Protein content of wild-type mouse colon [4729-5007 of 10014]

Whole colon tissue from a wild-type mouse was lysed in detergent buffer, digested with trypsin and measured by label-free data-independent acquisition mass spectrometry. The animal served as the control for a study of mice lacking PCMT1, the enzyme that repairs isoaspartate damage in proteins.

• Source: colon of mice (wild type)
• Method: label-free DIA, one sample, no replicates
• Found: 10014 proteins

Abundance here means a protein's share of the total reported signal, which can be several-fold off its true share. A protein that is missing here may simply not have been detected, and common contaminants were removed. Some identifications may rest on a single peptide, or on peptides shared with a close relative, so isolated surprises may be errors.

Gene,Name,Abundance (ppm)
Dock9,Dedicator of cytokinesis protein 9,21
Rbsn,Rabenosyn-5,21
Uevld,Ubiquitin-conjugating enzyme E2 variant 3,21
Pde6d,"Retinal rod rhodopsin-sensitive cGMP 3',5'-cyclic phosphodiesterase subunit delta",21
Vps11,Vacuolar protein sorting-associated protein 11 homolog,21
Il6st,Interleukin-6 receptor subunit beta,21
Hars2,"Histidine--tRNA ligase, mitochondrial",21
Brat1,Integrator complex assembly factor BRAT1,21
Slc30a1,Proton-coupled zinc antiporter SLC30A1,21
Timmdc1,"Complex I assembly factor TIMMDC1, mitochondrial",21
Lgals8,Galectin-8,21
Plcb2,"1-phosphatidylinositol 4,5-bisphosphate phosphodiesterase beta-2",21
Vamp4,Vesicle-associated membrane protein 4,21
Dcun1d5,DCN1-like protein 5,21
Chaf1b,Chromatin assembly factor 1 subunit B,21
Atg4a,Cysteine protease ATG4A,21
Wfs1,Wolframin,21
Acnat1,Acyl-coenzyme A amino acid N-acyltransferase 1,21
Stxbp5,Syntaxin-binding protein 5,21
Slc30a5,Proton-coupled zinc antiporter SLC30A5,21
Ndufaf4,NADH dehydrogenase [ubiquinone] 1 alpha subcomplex assembly factor 4,21
Celsr1,Cadherin EGF LAG seven-pass G-type receptor 1,21
Pten,"Phosphatidylinositol 3,4,5-trisphosphate 3-phosphatase and dual-specificity protein phosphatase PTEN",21
Ddx56,Probable ATP-dependent RNA helicase DDX56,21
Ramac,RNA guanine-N7 methyltransferase activating subunit,21
Mprip,Myosin phosphatase Rho-interacting protein,21
Ptpn9,Tyrosine-protein phosphatase non-receptor type 9,21
Pik3r1,Phosphatidylinositol 3-kinase regulatory subunit alpha,21
Ephx2,Bifunctional epoxide hydrolase 2,21
Traf3,TNF receptor-associated factor 3,21
Rex1bd,Required for excision 1-B domain-containing protein,21
Sfswap,"Splicing factor, suppressor of white-apricot homolog",21
Ca8,Carbonic anhydrase-related protein,21
Fbxo30,F-box only protein 30,21
C9orf78,Splicing factor C9orf78 homolog,21
Trim33,E3 ubiquitin-protein ligase TRIM33,21
Xab2,Pre-mRNA-splicing factor SYF1,21
Ccndbp1,Cyclin-D1-binding protein 1,21
Pcsk2,Neuroendocrine convertase 2,21
Tpp1,Tripeptidyl-peptidase 1,21
Tbc1d2,TBC1 domain family member 2A,21
Glmn,Glomulin,21
Riok2,Serine/threonine-protein kinase RIO2,21
Slc12a6,Solute carrier family 12 member 6,21
Ppt1,Palmitoyl-protein thioesterase 1,21
Magi1,"Membrane-associated guanylate kinase, WW and PDZ domain-containing protein 1",21
Decr2,"Peroxisomal 2,4-dienoyl-CoA reductase [(3E)-enoyl-CoA-producing]",21
Slc37a1,Glucose-6-phosphate exchanger SLC37A1,21
Yy1,Transcriptional repressor protein YY1,21
Gtf2e1,General transcription factor IIE subunit 1,21
Bcar3,Breast cancer anti-estrogen resistance protein 3 homolog,21
Yeats4,YEATS domain-containing protein 4,21
Abhd12,Lysophosphatidylserine lipase ABHD12,21
Gcc1,GRIP and coiled-coil domain-containing protein 1,20
Psme4,Proteasome activator complex subunit 4,20
Pbx1,Pre-B-cell leukemia transcription factor 1,20
Qsox1,Sulfhydryl oxidase 1,20
Arhgap5,Rho GTPase-activating protein 5,20
Sh3pxd2b,SH3 and PX domain-containing protein 2B,20
Gtf3c4,General transcription factor 3C polypeptide 4,20
Wdr46,WD repeat-containing protein 46,20
Slc4a2,Anion exchange protein 2,20
Nudt4,Diphosphoinositol polyphosphate phosphohydrolase 2,20
Trip4,Activating signal cointegrator 1,20
Rtn1,Reticulon-1,20
Med15,Mediator of RNA polymerase II transcription subunit 15,20
Usp16,Ubiquitin carboxyl-terminal hydrolase 16,20
Emc10,ER membrane protein complex subunit 10,20
Tmem231,Transmembrane protein 231,20
Tmx4,Thioredoxin-related transmembrane protein 4,20
Dhx36,ATP-dependent DNA/RNA helicase DHX36,20
Rmnd5a,E3 ubiquitin-protein ligase RMND5A,20
Prkab2,5'-AMP-activated protein kinase subunit beta-2,20
Gtf3c2,General transcription factor 3C polypeptide 2,20
Actn2,Alpha-actinin-2,20
Ate1,Arginyl-tRNA--protein transferase 1,20
Chn1,N-chimaerin,20
Klf3,Krueppel-like factor 3,20
Tmem120a,Transmembrane protein 120A,20
Timm10b,Mitochondrial import inner membrane translocase subunit Tim10 B,20
Top3b,DNA topoisomerase 3-beta-1,20
Rc3h1,Roquin-1,20
Mtfr1l,Mitochondrial fission regulator 1-like,20
Cdk17,Cyclin-dependent kinase 17,20
Arhgef5,Rho guanine nucleotide exchange factor 5,20
Mtmr3,"Phosphatidylinositol-3,5-bisphosphate 3-phosphatase MTMR3",20
Camkmt,Calmodulin-lysine N-methyltransferase,20
Pigx,"GPI alpha-1,4-mannosyltransferase I, stabilizing subunit",20
Ctss,Cathepsin S,20
Gjb1,Gap junction beta-1 protein,20
Mcpt1,Mast cell protease 1,20
Ocln,Occludin,20
Pex26,Peroxisome assembly protein 26,20
Trabd,TraB domain-containing protein,20
Ppef2,Serine/threonine-protein phosphatase with EF-hands 2,20
Crtap,Cartilage-associated protein,20
Wdr20,WD repeat-containing protein 20,20
Blnk,B-cell linker protein,20
Retsat,"All-trans-retinol 13,14-reductase",20
Dnajc17,DnaJ homolog subfamily C member 17,20
Abr,Active breakpoint cluster region-related protein,20
Gulp1,PTB domain-containing engulfment adapter protein 1,20
Wbp4,WW domain-binding protein 4,20
Rrs1,Ribosome biogenesis regulatory protein homolog,20
Ptrhd1,Putative peptidyl-tRNA hydrolase PTRHD1,20
Rbm15,RNA-binding protein 15,20
Rimoc1,RAB7A-interacting MON1-CCZ1 complex subunit 1,20
Nepro,Nucleolus and neural progenitor protein,20
Sel1l,Protein sel-1 homolog 1,20
Mrps18b,Small ribosomal subunit protein mS40,20
Nrap,Nebulin-related-anchoring protein,20
Igf1,Insulin-like growth factor 1,20
Cav3,Caveolin-3,20
Dffa,DNA fragmentation factor subunit alpha,20
Slc44a2,Choline transporter-like protein 2,20
Cdkn2aipnl,CDKN2AIP N-terminal-like protein,20
Rps19bp1,Active regulator of SIRT1,20
Casc3,Protein CASC3,20
Alkbh3,Alpha-ketoglutarate-dependent dioxygenase alkB homolog 3,20
Ss18,Protein SSXT,20
Naa38,"N-alpha-acetyltransferase 38, NatC auxiliary subunit",20
Dnajc5,DnaJ homolog subfamily C member 5,20
Ppip5k2,Inositol hexakisphosphate and diphosphoinositol-pentakisphosphate kinase 2,20
Plbd2,Putative phospholipase B-like 2,20
Ppp6r2,Serine/threonine-protein phosphatase 6 regulatory subunit 2,20
Fbxo45,F-box/SPRY domain-containing protein 1,20
Ddx52,Probable ATP-dependent RNA helicase DDX52,20
Sipa1l2,Signal-induced proliferation-associated 1-like protein 2,20
Selenoo,"Protein adenylyltransferase SelO, mitochondrial",20
Gstm4,Glutathione S-transferase Mu 4,20
Rint1,RAD50-interacting protein 1,20
Pi4k2b,Phosphatidylinositol 4-kinase type 2-beta,20
Gnpda2,Glucosamine-6-phosphate deaminase 2,20
Dhdh,"Trans-1,2-dihydrobenzene-1,2-diol dehydrogenase",20
Ptpn2,Tyrosine-protein phosphatase non-receptor type 2,20
Lss,Lanosterol synthase,20
Cdc34,Ubiquitin-conjugating enzyme E2 R1,20
Tor1a,Torsin-1A,20
Smyd5,Protein-lysine N-trimethyltransferase SMYD5,20
Dus2,tRNA-dihydrouridine(20) synthase [NAD(P)+]-like,20
Ndufaf1,"Complex I intermediate-associated protein 30, mitochondrial",20
Wdr5,WD repeat-containing protein 5,20
Wwp2,NEDD4-like E3 ubiquitin-protein ligase WWP2,20
Nme6,Nucleoside diphosphate kinase 6,20
Foxp1,Forkhead box protein P1,20
Ubr2,E3 ubiquitin-protein ligase UBR2,20
Cdk5rap2,CDK5 regulatory subunit-associated protein 2,20
Smagp,Small cell adhesion glycoprotein,20
Lmbrd1,Lysosomal cobalamin transport escort protein LMBD1,20
Casp12,Caspase-12,20
Pip4p1,"Type 1 phosphatidylinositol 4,5-bisphosphate 4-phosphatase",20
Nsun6,tRNA (cytosine(72)-C(5))-methyltransferase NSUN6,20
Isca1,"Iron-sulfur cluster assembly 1 homolog, mitochondrial",20
Afg1l,AFG1-like ATPase,20
Cldn2,Claudin-2,20
Pank1,Pantothenate kinase 1,20
Dnmbp,Dynamin-binding protein,20
Epb41l5,Band 4.1-like protein 5,20
Znf638,Zinc finger protein 638,20
Myo1g,Unconventional myosin-Ig,20
Taf7,Transcription initiation factor TFIID subunit 7,20
Ikbip,Inhibitor of nuclear factor kappa-B kinase-interacting protein,20
Mea1,Male-enhanced antigen 1,20
Igf2bp3,Insulin-like growth factor 2 mRNA-binding protein 3,20
Cdkn1b,Cyclin-dependent kinase inhibitor 1B,20
Usp48,Ubiquitin carboxyl-terminal hydrolase 48,20
Ehf,ETS homologous factor,20
Brd4,Bromodomain-containing protein 4,20
Rpp25l,Ribonuclease P protein subunit p25-like protein,20
Tfeb,Transcription factor EB,20
Sdc4,Syndecan-4,20
Dhx34,Probable ATP-dependent RNA helicase DHX34,20
Wwp1,NEDD4-like E3 ubiquitin-protein ligase WWP1,20
Pex14,Peroxisomal membrane protein PEX14,20
Klhdc4,Kelch domain-containing protein 4,20
Hirip3,HIRA-interacting protein 3,20
Plac8,Placenta-specific gene 8 protein,20
Tbcel,Tubulin-specific chaperone cofactor E-like protein,20
Zng1,Zinc-regulated GTPase metalloprotein activator 1,20
Trappc12,Trafficking protein particle complex subunit 12,20
Spata13,Spermatogenesis-associated protein 13,20
Mst1r,Macrophage-stimulating protein receptor,20
Vcpip1,Deubiquitinating protein VCPIP1,20
Xirp2,Xin actin-binding repeat-containing protein 2,20
Stag1,Cohesin subunit SA-1,20
Rdh14,Retinol dehydrogenase 14,20
Msto1,Protein misato homolog 1,19
Ascc1,Activating signal cointegrator 1 complex subunit 1,19
Gfra3,GDNF family receptor alpha-3,19
Rusc1,AP-4 complex accessory subunit RUSC1,19
Plin2,Perilipin-2,19
Mettl16,RNA N(6)-adenosine-methyltransferase METTL16,19
Pwwp2b,PWWP domain-containing protein 2B,19
Nr3c1,Glucocorticoid receptor,19
Ighg2b,Immunoglobulin heavy constant gamma 2B,19
Pan3,PAN2-PAN3 deadenylation complex subunit Pan3,19
Dtd1,D-aminoacyl-tRNA deacylase 1,19
Farp2,"FERM, ARHGEF and pleckstrin domain-containing protein 2",19
Nelfe,Negative elongation factor E,19
Ankrd40,Ankyrin repeat domain-containing protein 40,19
Adissp,Adipose-secreted signaling protein,19
Nle1,Notchless protein homolog 1,19
Tgfbr1,TGF-beta receptor type-1,19
Atp11a,Phospholipid-transporting ATPase IH,19
Pacc1,Proton-activated chloride channel,19
Txnl4a,Thioredoxin-like protein 4A,19
Sh3bp2,SH3 domain-binding protein 2,19
Tmc5,Transmembrane channel-like protein 5,19
Mrps18c,Small ribosomal subunit protein bS18m,19
Llgl1,Lethal(2) giant larvae protein homolog 1,19
Usp22,Ubiquitin carboxyl-terminal hydrolase 22,19
Pmf1,Polyamine-modulated factor 1,19
Celf2,CUGBP Elav-like family member 2,19
Abhd4,(Lyso)-N-acylphosphatidylethanolamine lipase,19
Rab43,Ras-related protein Rab-43,19
Wfdc2,WAP four-disulfide core domain protein 2,19
Twsg1,Twisted gastrulation protein homolog 1,19
Nelfa,Negative elongation factor A,19
Hhatl,Protein-cysteine N-palmitoyltransferase HHAT-like protein,19
Syk,Tyrosine-protein kinase SYK,19
Brd2,Bromodomain-containing protein 2,19
Sdk1,Protein sidekick-1,19
Taf9b,Transcription initiation factor TFIID subunit 9B,19
App,Amyloid-beta precursor protein,19
Akt2,RAC-beta serine/threonine-protein kinase,19
Eogt,EGF domain-specific O-linked N-acetylglucosamine transferase,19
IntS13,Integrator complex subunit 13,19
Usp46,Ubiquitin carboxyl-terminal hydrolase 46,19
Cd14,Monocyte differentiation antigen CD14,19
Selenoh,Selenoprotein H,19
Cert1,Ceramide transfer protein,19
Epn1,Epsin-1,19
Dclk1,Serine/threonine-protein kinase DCLK1,19
Ralgapb,Ral GTPase-activating protein subunit beta,19
Tspan9,Tetraspanin-9,19
Nol11,Nucleolar protein 11,19
Acad10,Acyl-CoA dehydrogenase family member 10,19
Mmp2,72 kDa type IV collagenase,19
Yap1,Transcriptional coactivator YAP1,19
Strn4,Striatin-4,19
Itgam,Integrin alpha-M,19
Acbd6,Acyl-CoA-binding domain-containing protein 6,19
H2-DMb1,"Class II histocompatibility antigen, M beta 1 chain",19
Rasal3,RAS protein activator like-3,19
Dcaf1,DDB1- and CUL4-associated factor 1,19
Epx,Eosinophil peroxidase,19
Bad,Bcl2-associated agonist of cell death,19
Osbpl8,Oxysterol-binding protein-related protein 8,19
Lgals2,Galectin-2,19
Fosl2,Fos-related antigen 2,19
Paip2,Polyadenylate-binding protein-interacting protein 2,19
Nudt7,Peroxisomal coenzyme A diphosphatase NUDT7,19
Slc4a7,Sodium bicarbonate cotransporter 3,19
Mttp,Microsomal triglyceride transfer protein large subunit,19
Rap1gap2,Rap1 GTPase-activating protein 2,19
Ctdsp1,Carboxy-terminal domain RNA polymerase II polypeptide A small phosphatase 1,19
Lurap1l,Leucine rich adaptor protein 1-like,19
Psph,Phosphoserine phosphatase,19
Cdc42bpa,Serine/threonine-protein kinase MRCK alpha,19
Plcg1,"1-phosphatidylinositol 4,5-bisphosphate phosphodiesterase gamma-1",19
Ttc27,Tetratricopeptide repeat protein 27,19
Hbs1l,HBS1-like protein,19
Abcb8,Mitochondrial potassium channel ATP-binding subunit,19
Gtf3c5,General transcription factor 3C polypeptide 5,19
Ripk2,Receptor-interacting serine/threonine-protein kinase 2,19
Commd5,COMM domain-containing protein 5,19
Pias1,E3 SUMO-protein ligase PIAS1,19
Qtrt2,Queuine tRNA-ribosyltransferase accessory subunit 2,19
Mtus1,Microtubule-associated tumor suppressor 1 homolog,19
Hycc1,Hyccin,19
Ppp1r14c,Protein phosphatase 1 regulatory subunit 14C,19
Ptpn21,Tyrosine-protein phosphatase non-receptor type 21,19
Stum,Protein stum homolog,19
Znf622,Cytoplasmic 60S subunit biogenesis factor ZNF622,19
Rpap3,RNA polymerase II-associated protein 3,19
Mrm3,"rRNA methyltransferase 3, mitochondrial",19
Tmem126b,"Complex I assembly factor TMEM126B, mitochondrial",19
Ern2,Serine/threonine-protein kinase/endoribonuclease IRE2,19
Msmo1,Methylsterol monooxygenase 1,19